== Protein content of extracellular vesicles from Limosilactobacillus fermentum U-21 (rows 1–217 of 435) ==

Limosilactobacillus fermentum U-21 is a human-derived lactic acid bacterium studied as a candidate live biotherapeutic and postbiotic source because of its antioxidant and neuroprotective effects in earlier models. Extracellular vesicles were collected from cultures grown in MRS broth to stationary phase. Their protein cargo was digested and identified by label-free LC-MS/MS. Such vesicles are being considered as cell-free postbiotic ingredients.

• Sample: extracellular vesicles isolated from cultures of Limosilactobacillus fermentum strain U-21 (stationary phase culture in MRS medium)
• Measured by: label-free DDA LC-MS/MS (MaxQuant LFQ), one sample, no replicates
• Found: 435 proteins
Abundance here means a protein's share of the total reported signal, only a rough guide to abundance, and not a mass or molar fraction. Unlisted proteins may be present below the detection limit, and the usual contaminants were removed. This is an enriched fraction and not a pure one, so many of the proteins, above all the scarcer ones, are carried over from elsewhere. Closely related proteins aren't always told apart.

GJA14_08665 (LYZ2 domain-containing protein) [A0A6C1ENB3]: 4.5%; gndA (6-phosphogluconate dehydrogenase, decarboxylating) [A0A2K2TIY9]: 3.9%; E2P75_00925 (D-2-hydroxyacid dehydrogenase) [A0A2K2TH41]: 3.8%; GJA14_08660 (NlpC/P60 domain-containing protein) [A0A843R1J5]: 3%; adhP_1 (Alcohol dehydrogenase) [A0A0F4HGW0]: 2.8%; gapB (Glyceraldehyde-3-phosphate dehydrogenase) [A0A0F4HBZ6]: 2.7%; C1Y38_05340 (Probable phosphoketolase) [A0A2K2TIW5]: 2.6%; GDZ34_06290 (Lipoprotein) [A0A1Q2T2X1]: 2.1%; C1Y38_07940 (Hsp20/alpha crystallin family protein) [A0A2K2THG6]: 1.8%; tuf (Elongation factor Tu) [A0A2K2THE0]: 1.7%; tig (Trigger factor) [A0A0F4HDE0]: 1.7%; BUW47_07860 (DUF2922 domain-containing protein) [A0A0F4HDF3]: 1.5%; C1Y38_04020 (MucBP domain-containing protein) [A0A2K2TJF4]: 1.5%; I6U31_08445 (LysM peptidoglycan-binding domain-containing protein) [A0A1L7GTZ9]: 1.2%; EQG50_02865 (Lipoprotein) [A0A1L7GWI5]: 1.2%; GJA14_11025 (Peptidoglycan hydrolase) [A0A1L7GUX7]: 1.2%; eno (Enolase) [A0A0F4HEL1]: 1.1%; GC247_00665 (Competence protein ComGC) [A0A843R0I3]: 1.1%; butA (Diacetyl reductase [(S)-acetoin forming]) [A0A1Q2T6Q2]: 1.1%; pgk (Phosphoglycerate kinase) [A0A158SME7]: 1%.
hupB (DNA-binding protein HU) [A0A0F4HDS9]: 0.95%; rpsG (30S ribosomal protein S7) [A0A0F4HGV0]: 0.88%; fusA (Elongation factor G) [A0A2K2TL54]: 0.86%; ptsP (Phosphoenolpyruvate-protein phosphotransferase) [A0A2K2TIP3]: 0.85%; arcA (Arginine deiminase) [A0A0F4HBN8]: 0.82%; ackA (Acetate kinase) [A0A0F4HAI1]: 0.81%; rpsA (30S ribosomal protein S1) [A0A0F4HC80]: 0.81%; GDZ34_07545 (Universal stress protein) [A0A843RDD1]: 0.77%; BUW47_03320 (Phospho-sugar mutase) [A0A1L7GTT9]: 0.76%; rplJ (50S ribosomal protein L10) [A0A0F4HDA8]: 0.75%; rplD (50S ribosomal protein L4) [A0A0F4HDL9]: 0.67%; pdhA (Pyruvate dehydrogenase E1 component subunit alpha) [A0A2K2TJ97]: 0.66%; arcB (Ornithine carbamoyltransferase) [B7VBR7]: 0.64%; rplE (50S ribosomal protein L5) [A0A0F4HGT5]: 0.63%; GDZ34_07430 (NlpC/P60 domain-containing protein) [A0A843RAZ5]: 0.62%; rplC (50S ribosomal protein L3) [A0A0F4HEZ5]: 0.58%; luxS (S-ribosylhomocysteine lyase) [A0A0G9GAI9]: 0.55%; EQG50_10880 (ATP-dependent Clp protease ATP-binding subunit) [A0A2K2TIM5]: 0.55%; rplA (50S ribosomal protein L1) [A0A2K2TKU6]: 0.55%; rpsL (30S ribosomal protein S12) [A0A0F4HDM4]: 0.54%.
rpsD (30S ribosomal protein S4) [A0A0F4HDR5]: 0.53%; GC247_08670 (Alpha-ketoacid dehydrogenase subunit beta) [A0A843R0Z0]: 0.53%; pyk (Pyruvate kinase) [A0A0F4HCT4]: 0.52%; rpmE2 (50S ribosomal protein L31 type B) [A0A1D7ZXG3]: 0.51%; EQG50_05200 (3-hydroxyacyl-CoA dehydrogenase) [A0A2K2TH96]: 0.51%; rpsB (30S ribosomal protein S2) [A0A0F4HA54]: 0.48%; pdhD (Dihydrolipoyl dehydrogenase) [A0A0F4HE00]: 0.47%; BUW47_03100 (PTS mannose/fructose/sorbose transporter subunit IIC) [A0A1L7GU96]: 0.46%; rplQ (50S ribosomal protein L17) [A0A0F4HDJ5]: 0.46%; rpsI (30S ribosomal protein S9) [A0A0F4HDJ0]: 0.46%; zwf (Glucose-6-phosphate 1-dehydrogenase) [A0A0F4HHK5]: 0.46%; DVR01_08615 (Mannosyl-glycoprotein endo-beta-N-acetylglucosamidase) [A0A2K2TK96]: 0.45%; DVR01_07320 (50S ribosomal protein L16) [A0A0F4HGU1]: 0.44%; C1Y38_11180 (CoA-disulfide reductase) [A0A2K2TFH5]: 0.44%; galU (UTP--glucose-1-phosphate uridylyltransferase) [A0A0F4HES8]: 0.43%; fumC (Fumarate hydratase class II) [A0A6C1EKZ6]: 0.43%; rplN (50S ribosomal protein L14) [A0A0F4HEY7]: 0.43%; GJA14_09555 (NADPH-dependent oxidoreductase) [A0A6C1EPH0]: 0.42%; IV46_GL000068 (Carbamate kinase) [A0A0F4HEW3]: 0.41%; rpsP (30S ribosomal protein S16) [A0A1D7ZV19]: 0.41%.
rplT (50S ribosomal protein L20) [A0A0F4HFB3]: 0.41%; rplW (50S ribosomal protein L23) [A0A1D7ZW13]: 0.41%; rplB (50S ribosomal protein L2) [A0A0F4HDF0]: 0.4%; IV46_GL000053 (3-oxoacyl-[acyl-carrier-protein] synthase 2) [A0A1D7ZXQ3]: 0.4%; rpsF (30S ribosomal protein S6) [A0A0F4HD41]: 0.4%; groL (Chaperonin GroEL) [A0A2K2TL01]: 0.39%; pyrG (CTP synthase) [A0A2K2TH92]: 0.38%; tsf (Elongation factor Ts) [A0A0F4HAK5]: 0.37%; ileS (Isoleucine--tRNA ligase) [A0A843R571]: 0.37%; EQG50_08810 (Uncharacterized protein) [A0A1L7GTR6]: 0.37%; rpsH (30S ribosomal protein S8) [A0A2K2TKW2]: 0.37%; rplR (50S ribosomal protein L18) [A0A0R2EIQ3]: 0.36%; pta (Phosphate acetyltransferase) [A0A0F4HCX8]: 0.34%; rplK (50S ribosomal protein L11) [A0A0R2EFA6]: 0.34%; E2P74_08510 (Dihydrolipoamide acetyltransferase component of pyruvate dehydrogenase complex) [A0A843R1N5]: 0.34%; rpsO (30S ribosomal protein S15) [A0A1D7ZYL9]: 0.33%; rpsE (30S ribosomal protein S5) [A0A0F4HGT2]: 0.33%; dnaK (Chaperone protein DnaK) [A0A1L7GSN9]: 0.33%; rplM (50S ribosomal protein L13) [A0A0F4HEW9]: 0.33%; argG (Argininosuccinate synthase) [A0A1D7ZW65]: 0.33%.
rpsM (30S ribosomal protein S13) [A0A0F4HDD1]: 0.29%; galK (Galactokinase) [A0A2K2TJR2]: 0.28%; rpsJ (30S ribosomal protein S10) [A0A0F4HE22]: 0.28%; atpD (ATP synthase subunit beta) [A0A0F4HAQ4]: 0.28%; rpsC (30S ribosomal protein S3) [A0A0F4HDL4]: 0.28%; gpmA (2,3-bisphosphoglycerate-dependent phosphoglycerate mutase) [A0A0F4HE83]: 0.27%; rpsS (30S ribosomal protein S19) [A0A0F4HE17]: 0.27%; EQG50_07770 (Competence protein ComGF) [A0A1D7ZYC2]: 0.26%; gatB (Aspartyl/glutamyl-tRNA(Asn/Gln) amidotransferase subunit B) [A0A0F4HDI2]: 0.26%; nadE (NH(3)-dependent NAD(+) synthetase) [A0A1D7ZXI5]: 0.25%; GC247_09660 (Inorganic diphosphatase) [A0A843R4P8]: 0.25%; rplU (50S ribosomal protein L21) [A0A0G9GFW6]: 0.24%; rpiA (Ribose-5-phosphate isomerase A) [A0A1L7GVA2]: 0.24%; cas3 [A0A1L7GXA1]: 0.24%; EQG50_05260 (DUF4352 domain-containing protein) [A0A1D7ZUL9]: 0.24%; metK (S-adenosylmethionine synthase) [A0A843QXG7]: 0.24%; ddl (D-alanine--D-alanine ligase) [A0A0F4HDS5]: 0.23%; rplO (50S ribosomal protein L15) [A0A0F4HE04]: 0.23%; efp (Elongation factor P) [A0A0G9GEY0]: 0.23%; rexB (ATP-dependent helicase/deoxyribonuclease subunit B) [A0A2K2TIS9]: 0.23%.
rplV (50S ribosomal protein L22) [A0A0F4HEZ1]: 0.23%; uspA_2 (Universal stress protein) [A0A1Q2T680]: 0.22%; C1Y38_03115 (Oxidoreductase) [A0A2K2TK24]: 0.22%; ptnD (Mannose-specific PTS system IID component) [A0A0F4HBW5]: 0.22%; fabH (3-oxoacyl-[acyl-carrier-protein] synthase 3) [A0A2K2TKP3]: 0.22%; l-ldh1732 (L-lactate dehydrogenase) [A0A2K9Y5U0]: 0.22%; DBX48_08975 (Universal stress protein) [A0A1D7ZYA1]: 0.21%; DVR01_12235 (ADP-ribosylglycohydrolase family protein) [A0A2K2THC9]: 0.2%; GJA14_06895 (Lipoate--protein ligase) [A0A0F4HAT5]: 0.2%; raiA (Ribosome hibernation promoting factor) [A0A0F4HET4]: 0.2%; EQG50_04650 (NAD(P)/FAD-dependent oxidoreductase) [A0A2K2TI00]: 0.2%; I6U31_06890 (Hydroxymethylglutaryl-CoA synthase) [A0A843QX31]: 0.19%; rpsU (30S ribosomal protein S21) [A0A1D7ZZ71]: 0.18%; gpsA (Glycerol-3-phosphate dehydrogenase) [A0A2M8LMK9]: 0.17%; recA (Protein RecA) [A0A2V2D9T2]: 0.17%; rpsK (30S ribosomal protein S11) [A0A0F4HDZ8]: 0.17%; DBX48_05060 (Uncharacterized protein) [A0A2V2D558]: 0.17%; I6U31_09635 (Zinc ABC transporter substrate-binding protein) [A0A2K2TH58]: 0.17%; thrS (Threonine--tRNA ligase) [A0A1L7GVA0]: 0.16%; rplS (50S ribosomal protein L19) [A0A0F4HHS1]: 0.16%.
EQG50_06050 (Asp23/Gls24 family envelope stress response protein) [A0A2K2TG32]: 0.16%; glnA (Glutamine synthetase) [A0A1D7ZV72]: 0.15%; EQG50_05695 (MFS transporter) [A0A2K2TID3]: 0.15%; rplF (50S ribosomal protein L6) [A0A0F4HEY2]: 0.15%; glmM (Phosphoglucosamine mutase) [A0A0F4HEK0]: 0.14%; clpP (ATP-dependent Clp protease proteolytic subunit) [A0A0F4HC42]: 0.14%; rihC (Ribonucleoside hydrolase RihC) [A0A158SMN3]: 0.14%; GJA14_01935 (SDR family oxidoreductase) [A0A0F4HC86]: 0.14%; rpsR (30S ribosomal protein S18) [A0A0F4HCX2]: 0.14%; BUW47_00855 (Mutator family transposase) [A0A1L7GSQ4]: 0.14%; rpoC (DNA-directed RNA polymerase subunit beta) [A0A7U3TWH8]: 0.14%; EQG50_01045 (Proline iminopeptidase) [A0A2K2TH67]: 0.14%; galE (UDP-glucose 4-epimerase) [A0A1Q2T355]: 0.14%; citE (Citrate lyase subunit beta) [A0A2N9KUQ2]: 0.13%; dld (Quinone-dependent D-lactate dehydrogenase) [A0A1L7GV35]: 0.13%; DVR01_01600 (Lactonase family protein) [A0A2K2TJP8]: 0.13%; rpmA (50S ribosomal protein L27) [A0A0F4HEQ7]: 0.13%; adk (Adenylate kinase) [A0A0F4HDK0]: 0.13%; EQG50_00385 (Histidine kinase) [A0A855ZI84]: 0.13%; EQG50_10020 (IpaB/EvcA family protein) [A0A1D7ZXD1]: 0.13%.
GJA14_06070 (Oxidoreductase) [A0A2K2TJ50]: 0.13%; IV46_GL000170 (Phosphoribosylaminoimidazole carboxylase ATPase subunit) [A0A0R2EI58]: 0.13%; GJA14_01885 (Aminotransferase) [A0A0F4HBS2]: 0.12%; proS (Proline--tRNA ligase) [A0A843QX45]: 0.12%; I6U31_05095 (ArgE/DapE family deacylase) [A0A2K2TLM8]: 0.12%; def_1 (Peptide deformylase) [A0A0F4HAU8]: 0.12%; BUW47_08710 (Glucokinase) [A0A0F4HG14]: 0.12%; GDZ34_00330 (Transporter substrate-binding domain-containing protein) [A0A2K2THH2]: 0.12%; I6U31_01725 (NAD(P)H-dependent oxidoreductase) [A0A0F4HF49]: 0.12%; mreC (Rod shape-determining protein MreC) [A0A0F4HDQ0]: 0.12%; E2P75_09475 (Tetratricopeptide repeat protein) [A0A1L7GXU1]: 0.12%; glyA (Serine hydroxymethyltransferase) [A0A843R460]: 0.12%; BUW47_09965 (PTS beta-glucoside transporter subunit EIIBCA) [A0A1L7GX84]: 0.12%; DBX48_07280 (Glycoside hydrolase family 65 protein) [A0A1L7GUS7]: 0.12%; prsA_2 (Ribose-phosphate pyrophosphokinase) [A0A1D7ZYL6]: 0.12%; Scbp (DNA starvation/stationary phase protection protein) [Q9FAA0]: 0.11%; rplL (50S ribosomal protein L7/L12) [A0A0F4HBV3]: 0.11%; treC (Alpha,alpha-phosphotrehalase) [A0A843R2Z0]: 0.11%; rpsQ (30S ribosomal protein S17) [A0A0G9GH23]: 0.11%; dxs (1-deoxy-D-xylulose-5-phosphate synthase) [A0A1Q2T574]: 0.11%.
LACFE_CDS1106 (Septum formation initiator) [A0A1D7ZXI7]: 0.11%; rpoA (DNA-directed RNA polymerase subunit alpha) [A0A0F4HEX4]: 0.11%; C1Y38_00350 (B3_4 domain-containing protein) [A0A2K2TLA1]: 0.11%; pgi_2 (Glucose-6-phosphate isomerase) [A0A1L7GVJ4]: 0.11%; LACFE_CDS1280 (PTS system mannose-specific EIIAB component) [A0A1D7ZY35]: 0.11%; LACFE_CDS0436 (Capsular polysaccharide biosynthesis protein CpsC) [A0A1D7ZVP0]: 0.11%; GDZ34_01135 (Dipeptidase) [A0A843QZV9]: 0.11%; glf (UDP-galactopyranose mutase) [A0A158SM50]: 0.1%; IV46_GL001384 (D-ribose pyranase) [A0A2K2TIV7]: 0.1%; atpA (ATP synthase subunit alpha) [A0A1L7GU12]: 0.1%; alsS (Acetolactate synthase AlsS) [A0A6C1EJ25]: 0.1%; GDZ34_08090 (Methyltransferase domain-containing protein) [A0A843RB97]: 0.1%; I6U31_03005 (DNA-3-methyladenine glycosylase I) [A0A1L7GWC5]: 0.1%; citF (Citrate lyase alpha chain) [A0A2K2TL31]: 0.1%; GC247_04520 (DAK2 domain-containing protein) [A0A843QZ06]: 0.1%; tyrS (Tyrosine--tRNA ligase) [A0A843R0K4]: 0.1%; EQG50_10860 (Aldo/keto reductase) [A0A1L7GUR6]: 0.1%; BUW47_05205 (Beta sliding clamp) [A0A1L7GV37]: 0.099%; GC247_09000 (Zinc-binding dehydrogenase) [A0A843R5P1]: 0.097%; thiI (Probable tRNA sulfurtransferase) [A0A843QZS4]: 0.096%.
ftsZ (Cell division protein FtsZ) [A0A2K2TJL3]: 0.095%; gltX (Glutamate--tRNA ligase) [A0A7T8C7V3]: 0.094%; rpoB (DNA-directed RNA polymerase subunit beta) [A0A1D7ZVV9]: 0.092%; metG (Methionine--tRNA ligase) [A0A1D7ZXC7]: 0.092%; EQG50_00210 (M13 family peptidase) [A0A2V2DAP8]: 0.091%; GDZ34_00515 (Nucleoside hydrolase) [A0A0F4HFK8]: 0.091%; BUW47_02015 (Terminase) [A0A1L7GTF3]: 0.09%; valS (Valine--tRNA ligase) [A0A1L7GU01]: 0.089%; I6U31_06220 (Glucose 1-dehydrogenase) [A0A1D7ZZ64]: 0.089%; I6U31_02765 (AAA family ATPase) [A0A843R1Z3]: 0.088%; GDZ34_09820 (Hydroxyacid dehydrogenase) [A0A2K2TGS5]: 0.087%; LACFE_CDS0054 (Aminotransferase) [A0A1D7ZUH7]: 0.087%; guaB (Inosine-5-monophosphate dehydrogenase) [A0A2K2THZ1]: 0.087%; sbp (Glycine/betaine ABC transporter substrate-binding protein) [A0A1D7ZZI7]: 0.086%; ychF (Ribosome-binding ATPase YchF) [A0A0F4HG34]: 0.086%; LACFE_CDS1407 (Uncharacterized protein) [A0A1D7ZYB5]: 0.085%; GJA14_07170 (Carboxypeptidase) [A0A843QYY9]: 0.083%; serS (Serine--tRNA ligase) [A0A1L7GUN5]: 0.083%; nnrE (NAD(P)H-hydrate epimerase) [A0A0F4HD07]: 0.083%; C1Y38_02340 (Alpha/beta fold family hydrolase) [U3MX74]: 0.083%.
LACFE_CDS1401 (Probable transcriptional regulatory protein LACFE_CDS1401) [A0A1D7ZYE2]: 0.082%; rpmB (50S ribosomal protein L28) [A0A158SJQ1]: 0.081%; E2P75_01110 (Competence protein) [A0A2K2TJI4]: 0.081%; rpsT (30S ribosomal protein S20) [A0A1D7ZYK9]: 0.08%; galT (Galactose-1-phosphate uridylyltransferase) [A0A843QZY1]: 0.078%; C1Y38_05415 (Universal stress protein) [A0A2K2TIH9]: 0.077%; glmS (Glutamine--fructose-6-phosphate aminotransferase [isomerizing]) [A0A1D7ZY03]: 0.077%; I6U31_10445 (Transporter substrate-binding domain-containing protein) [A0A843R3A6]: 0.077%; rpmD (50S ribosomal protein L30) [A0A1D7ZVS4]: 0.075%; ccpA (Catabolite control protein A) [A0A1L7GTF9]: 0.074%; BUW47_03700 (Ribonucleoside-diphosphate reductase) [A0A0F4HCB6]: 0.074%; GDZ34_08550 (Serine-type D-Ala-D-Ala carboxypeptidase) [A0A2K2TGJ7]: 0.073%; GC247_00515 (M24 family metallopeptidase) [A0A843QX27]: 0.073%; I6U31_07460 (DivIVA domain-containing protein) [A0A0F4HAD0]: 0.073%; argS (Arginine--tRNA ligase) [A0A2K2TKB3]: 0.072%; dltA (D-alanine--poly(Phosphoribitol) ligase subunit DltA) [A0A0F4HDE2]: 0.072%; DVR01_01205 (Glycerol dehydrogenase) [A0A2K2THD2]: 0.072%.

Cell-wall-acting proteins rank near the top: a LYZ2 domain protein, NlpC/P60 and LysM domain proteins, and a peptidoglycan hydrolase, fitting material budded from the bacterial envelope. Alongside them sit enzymes of the heterofermentative phosphoketolase pathway (6-phosphogluconate dehydrogenase, phosphoketolase, glyceraldehyde-3-phosphate dehydrogenase), the arginine deiminase pathway and many ribosomal proteins. Cytoplasmic proteins are commonly found in Gram-positive vesicle preparations, but some may come from lysed cells co-isolated with the vesicles. Values are each protein's share of the total measured intensity, not absolute amounts. They come from technical repeat runs of a single vesicle preparation, not from independent cultures.